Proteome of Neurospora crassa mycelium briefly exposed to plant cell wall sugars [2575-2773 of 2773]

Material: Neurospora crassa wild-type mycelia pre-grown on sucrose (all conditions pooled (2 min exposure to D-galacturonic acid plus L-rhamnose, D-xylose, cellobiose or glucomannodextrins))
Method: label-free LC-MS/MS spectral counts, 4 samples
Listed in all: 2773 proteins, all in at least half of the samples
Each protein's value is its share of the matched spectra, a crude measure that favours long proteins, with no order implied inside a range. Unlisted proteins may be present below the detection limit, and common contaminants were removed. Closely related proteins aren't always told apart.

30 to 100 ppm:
camk-2 – Calcium/calmodulin-dependent protein kinase type I [Q7RVS8]
ccg-14 – Clock controlled protein CCG-14 [Q1K679]
crf4-2 – DDT domain-containing protein [Q7RXP4]
csn-8 – Protein CSN12 homolog [Q7SD63]
cys-14 – Sulfate permease 2 [P23622]
drc-2 – DNA replication complex GINS protein psf2 [Q7SAA9]
EFM5 – Protein-lysine N-methyltransferase EFM5 [Q7S4V4]
gh16-1 – Mixed-linked glucanase [Q1K7S6]
ham-3 – Striatin Pro11 [Q7SCF4]
kpr-1 – Probable kinetochore protein ndc80 [Q96U60]
med-6 – Mediator of RNA polymerase II transcription subunit 6 [Q9HED8]
nca-2 – Calcium-transporting ATPase [Q1K6I5]
NCU00004 – Universal stress protein family domain-containing protein [Q7RYA1]
NCU00008 – Longevity-assurance protein 1 [Q7RY97]
NCU00064 – Protein BNI4 [Q7RX86]
NCU00182 – Integral membrane protein [Q7RXA5]
NCU00376 – GTP-binding protein [U9WGX9]
NCU00432 – ADF-H domain-containing protein [U9W3H7]
NCU00468 – Prephenate dehydrogenase [U9W564]
NCU00521 – Uncharacterized protein [Q7SCL6]
NCU00821 – Sugar transporter [Q7SEB3]
NCU00967 – C3H1-type domain-containing protein [Q7SGF5]
NCU01340 – HD domain-containing protein [Q1K7T6]
NCU01367 – Small nucleolar ribonucleoprotein complex subunit [Q1K6N0]
NCU01410 – DUF1711 domain-containing protein [Q1K6U4]
NCU01444 – Rheb small monomeric GTPase RhbA [Q1K4R5]
NCU01472 – Rho-GAP domain-containing protein [Q7RXV9]
NCU01478 – Fungal specific transcription factor domain-containing protein [Q7RXV3]
NCU01611 – Carnitine acetyl transferase [Q1K558]
NCU01647 – GTP-binding protein ypt4 [Q7RVP4]
NCU01720 – Asl1-like glycosyl hydrolase catalytic domain-containing protein [Q1K4T9]
NCU01722 – Uncharacterized protein [V5INA4]
NCU01889 – Tyrosine specific protein phosphatases domain-containing protein [Q7SHB7]
NCU02495 – CwfJ domain-containing protein [Q7SG69]
NCU02499 – DNL zinc finger domain-containing protein [Q7SG65]
NCU03173 – HAD superfamily hydrolase [Q7SEV9]
NCU03214 – ER lumen protein retaining receptor [Q7SGV5]
NCU03315 – RNA polymerase-associated protein LEO1 [Q7SEM9]
NCU03325 – Triacylglycerol lipase [Q7SEL9]
NCU03495 – Protein phosphatase 2c [Q1K4P5]
NCU03837 – Snf1 kinase complex beta-subunit Gal83 [Q7S744]
NCU03904 – Uncharacterized protein [F5HED5]
NCU04018 – Uncharacterized protein [Q1K611]
NCU04339 – Ribokinase [Q7RX37]
NCU04355 – Phosphatidylinositol 4-kinase [Q7RW65]
NCU04637 – BAR adaptor protein RVS167 [Q7S3B9]
NCU04656 – MFS transporter [Q1K6F9]
NCU04724 – VHS domain-containing protein [Q7S6I0]
NCU04761 – DUF7918 domain-containing protein [Q7S692]
NCU04984 – Uncharacterized protein [Q7S101]
NCU06030 – Regulatory protein ral2 [V5ILG5]
NCU06111 – GTPase Ras2p [Q7S5H7]
NCU06143 – Gylcosyl hydrolase 115 C-terminal domain-containing protein [Q7S5E5]
NCU06212 – Trafficking protein particle complex subunit 6B [Q7SBB1]
NCU06315 – Kinase [V5IMA3]
NCU06428 – Pseudouridine synthase TruD/Pus7 [Q7RYY7]
NCU06430 – Capsule-associated protein CAP1 [Q7RYY5]
NCU06553 – S1-like domain-containing protein [Q1K8F3]
NCU06832 – Kinesin [V5IR03]
NCU06893 – CUE domain-containing protein [Q7S3G0]
NCU07331 – U3 small nucleolar ribonucleoprotein Lcp5 [Q7SA32]
NCU07412 – PHD finger and BAH domain-containing protein [Q7S1G1]
NCU07447 – Proteasome activator subunit 3/P28 gamma [Q7SF08]
NCU07505 – Mito ribosomal protein L18 [Q7SG37]
NCU07657 – DNA mismatch repair protein HSM3 N-terminal domain-containing protein [Q7SAX5]
NCU07767 – Uncharacterized protein [Q1K649]
NCU08048 – L-2-hydroxyglutarate dehydrogenase, mitochondrial [Q7SAJ3]
NCU08272 – L-lactate dehydrogenase (cytochrome) [Q7S8J5]
NCU08376 – Restriction of telomere capping protein 4 [Q7SGN9]
NCU08565 – NACHT domain-containing protein [Q7SB29]
NCU08597 – DUF1765-domain-containing protein [Q7SCN1]
NCU08999 – BHLH domain-containing protein [U9W3H0]
NCU09063 – Structural maintenance of chromosomes protein 4 [Q7S1T6]
NCU09139 – Tubulin-specific chaperone [Q7S2L0]
NCU09527 – MARVEL domain-containing protein [Q7S0I2]
NCU09647 – Asl1-like glycosyl hydrolase catalytic domain-containing protein [Q7S276]
NCU09746 – Gephyrin [V5IMB4]
NCU09878 – Vacuolar sorting protein Vps3844 C-terminal domain-containing protein [Q7S236]
NCU10467 – Replication factor C subunit 4 [A7UWD6]
NCU11185 – Protein phosphatase [U9W3J8]
NCU11368 – 5',5'''-P-1,P-4-tetraphosphate phosphorylase 2 [A7UX34]
pex14 – Peroxisomal membrane protein PEX14 [Q1K602]
pex3 – Peroxisomal membrane protein [Q7SBJ5]
spa2 – Spa2-like protein [V5IQM7]
trf-2 – Transcription elongation factor spt4 [Q7S743]
vad-5 – Fungal specific transcription factor [Q1K8X7]

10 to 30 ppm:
acw-10 – superoxide dismutase [V5IRR7]
apg-5 – Ubiquitin-like modifier-activating enzyme atg7 [Q871U2]
bud3 – BUD3 [Q7S8N5]
cdt-2 – Hexose transporter [Q7SD12]
cyt-4 – Mitochondrial protein cyt-4 [P47950]
dim-8 – DNA damage-binding protein 1 [Q7S9R0]
exo84 – Exocyst complex component exo84 [Q7S8B6]
ff-1 – PTAB [Q7RWZ1]
fkr-3 – FK506-binding protein 1B [Q6M981]
hH3v – Histone H3-like centromeric protein hH3v [Q7RXR3]
mb-3 – Male barren-3 protein [Q7SHZ4]
mic-33 – Putative mitochondrial 2-oxoglutarate/malate carrier protein [P0C582]
mik-1 – mitogen-activated protein kinase [V5ILP2]
msp-1 – Pre-mRNA-splicing factor cwc22 [Q7RX84]
msp-7 – Pre-mRNA-splicing factor isy1 [Q7SHY8]
NCU00158 – Pre-mRNA-splicing factor 18 [Q7RXQ0]
NCU00210 – Nuclear cap-binding protein subunit 2 [Q7RXL6]
NCU00236 – Flavoprotein oxygenase [Q7RZX5]
NCU00352 – Phospholipid-transporting ATPase [Q7RZL3]
NCU00617 – Phosducin family protein [Q7SI34]
NCU00814 – DUF605-domain-containing protein [Q7SEC0]
NCU00900 – Protein phosphatase 4 core regulatory subunit R2 [Q7SCV4]
NCU00968 – SIL1 [V5IR97]
NCU01143 – DEAD/DEAH box helicase [F5HH60]
NCU01184 – Pre-mRNA-splicing factor CWC2 [Q1K852]
NCU01245 – DNA-directed RNA polymerase III RPC4 [Q1K6K5]
NCU01409 – Ran-binding protein [Q7S7G6]
NCU01465 – Protein transport protein sec73 [V5ILK3]
NCU01502 – U three protein 7 [Q1K5K9]
NCU01599 – Nif-specific regulatory protein [F5HHR7]
NCU01930 – U6 snRNP-associated protein Lsm7 [Q7SDP3]
NCU02068 – BRCT domain-containing protein [V5INV9]
NCU02159 – RRM domain-containing protein [Q7SEQ7]
NCU02225 – TMEM1 family protein [Q7S4G8]
NCU02244 – C2 domain-containing protein [Q7S435]
NCU02314 – Uncharacterized protein [Q7S421]
NCU02351 – Chitin synthase regulator 3 [V5IML5]
NCU02381 – CDP-diacylglycerol--serine O-phosphatidyltransferase [Q7S4U6]
NCU02406 – Nuclear protein [Q7S478]
NCU02478 – alpha-1,3-glucan synthase [Q7SG86]
NCU02674 – Pentatricopeptide repeat protein [Q7SH55]
NCU02936 – Proline dehydrogenase [Q7SHG8]
NCU03129 – threonine--tRNA ligase [Q7SFW6]
NCU03176 – Choline kinase N-terminal domain-containing protein [V5IPH7]
NCU03245 – Transcription factor Pcc1 [Q7SCM6]
NCU03274 – Zinc finger C2H2 LYAR-type domain-containing protein [V5IR20]
NCU03367 – Nulp1-pending protein [Q7RX23]
NCU03401 – Prefoldin subunit 4 [Q7RY10]
NCU03460 – Alkyl transferase [Q7RWJ5]
NCU03597 – DNA polymerase alpha subunit B [Q1K7S4]
NCU03714 – Thioredoxin [Q1K7Y6]
NCU03811 – Sacsin/Nov domain-containing protein [Q1K7G1]
NCU03929 – Acyl-CoA synthetase [Q1K5Y9]
NCU04049 – Uncharacterized protein [Q7RZG7]
NCU04086 – Hydrolase [Q7RWM3]
NCU04122 – Malate dehydrogenase [F5HG64]
NCU04281 – WD-repeat protein pop3 [Q1K788]
NCU04295 – Transcription factor [Q1K776]
NCU04345 – Adaptin ear-binding coat-associated protein 2 [Q7RX31]
NCU04606 – Pre-mRNA splicing factor [V5ILA1]
NCU04654 – Queuine tRNA-ribosyltransferase accessory subunit 2 [Q1K6G1]
NCU04750 – Uncharacterized protein [Q7S6A3]
NCU04770 – TATA-binding protein [Q7RVB4]
NCU04936 – UDP-glucose 6-dehydrogenase [V5IN23]
NCU04987 – Hemolysin-III channel protein Izh2 [Q7S0E1]
NCU05119 – Cytochrome c oxidase assembly protein [Q1K5M1]
NCU05458 – Uncharacterized protein [Q1K8R0]
NCU05796 – Trafficking protein particle complex subunit BET3 [V5ILR3]
NCU06080 – Enoyl reductase (ER) domain-containing protein [Q7S492]
NCU06117 – DUF676 domain-containing protein [Q7S5H1]
NCU06231 – Vacuolar amino acid transporter 1 [Q7SBS4]
NCU06290 – Thiaminase-2/PQQC domain-containing protein [Q7SAE0]
NCU06647 – Enoyl-CoA hydratase/isomerase [Q1K6W1]
NCU06653 – DUF952 domain-containing protein [Q7S7A8]
NCU06940 – Uncharacterized protein [Q7S0H6]
NCU07257 – F-box domain-containing protein [Q7S958]
NCU07318 – Mannitol-1-phosphate 5-dehydrogenase [Q7SA44]
NCU07784 – SAM binding domain-containing protein [Q1K681]
NCU07886 – SRP9 domain-containing protein [Q7SB07]
NCU07893 – RSC complex subunit Sfh1 [Q7S883]
NCU07974 – lytic cellulose monooxygenase (C4-dehydrogenating) [Q7SAR4]
NCU08018 – Fumarylacetoacetate hydrolase [V5IMG3]
NCU08334 – DUF8035 domain-containing protein [Q7SGS8]
NCU08416 – Succinate dehydrogenase assembly factor 4, mitochondrial [Q7SC38]
NCU08439 – Leptomycin B resistance protein pmd1 [Q1K8N7]
NCU08473 – Alpha-1,3-glucanase [Q7RV24]
NCU08676 – Autophagy-related protein 33 [Q7S8V9]
NCU08779 – CBM21 domain-containing protein [U9W3Q8]
NCU08927 – Sphingolipid delta(4)-desaturase [Q1K6J1]
NCU09312 – ditrans,polycis-polyprenyl diphosphate synthase [(2E,6E)-farnesyldiphosphate specific] [Q1K901]
NCU09322 – Chitin synthase activator [V5IRJ9]
NCU09449 – mRNA-capping enzyme subunit beta [Q7S0G4]
NCU09474 – Acetyltransferase [Q7SC07]
NCU09498 – CBM-cenC domain-containing protein [Q7S1H3]
NCU09814 – Nuclear pore complex protein [Q7SDI7]
NCU09827 – SET domain-containing protein [Q7S1R5]
NCU09869 – Exocyst complex component Sec3 [V5IM27]
NCU16396 – Protoporphyrinogen oxidase [V5IQT0]
NCU17239 – Anucleate primary sterigmata protein B [V5IMM0]
paa-3 – Protein cft1 [Q7SEY2]
pex26 – Peroxin-26 Pex26-Penicillium chrysogenum [Q7RZL8]
pex33 – Peroxisomal membrane protein PEX14 [Q7RY61]
pex4 – Ubiquitin conjugating enzyme [Q7SDB0]
pkac-2 – cAMP-dependent protein kinase [Q7SHX1]
prp-28 – Pre-mRNA-splicing ATP-dependent RNA helicase prp-28 [Q7SEL0]
rnp-2 – mRNA-capping enzyme subunit alpha [Q7SB53]
rpc-82 – DNA-directed RNA polymerase III subunit rpc-3 [Q8WZW7]
rrd-2 – Serine/threonine-protein phosphatase 2A activator 2 [Q7SEF9]
rrp-3 – ATP-dependent rRNA helicase rrp-3 [Q7RY59]
sec5 – Exocyst complex component SEC5 [Q7S9K7]
set-2 – Histone-lysine N-methyltransferase, H3 lysine-36 specific [Q7RZU4]
stk-30 – non-specific serine/threonine protein kinase [Q7RX41]
tcf-29 – General transcription and DNA repair factor IIH subunit tcf-29 [Q9P5N7]